## LOC123144876 Adenosine kinase, Triticum aestivum [A0A3B6QI71]

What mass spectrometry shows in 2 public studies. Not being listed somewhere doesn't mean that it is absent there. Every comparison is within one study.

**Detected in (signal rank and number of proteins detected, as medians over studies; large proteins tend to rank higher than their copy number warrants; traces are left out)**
* root; no. 710 of 6100 (1 study)
* leaf; no. 1800 of 4100 (1 study)

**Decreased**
* drought (20% PEG-6000, 8 days) vs control [leaves of hydroponically grown wheat seedlings (cultivar Leningradskaya 6)]: 1.8× (n=3)